# Aldehyde dehydrogenase domain-containing protein (ADH12A1) in Solanum lycopersicum

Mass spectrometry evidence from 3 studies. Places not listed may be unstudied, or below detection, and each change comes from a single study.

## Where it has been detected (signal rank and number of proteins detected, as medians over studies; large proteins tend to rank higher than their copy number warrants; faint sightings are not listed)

• stamen	no. 59 of 2100 (1 study)
• leaf	no. 560 of 2100 (1 study)

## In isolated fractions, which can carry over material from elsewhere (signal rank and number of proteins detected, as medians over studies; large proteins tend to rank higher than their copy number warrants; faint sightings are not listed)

• phloem exudate	no. 440 of 1900 (1 study)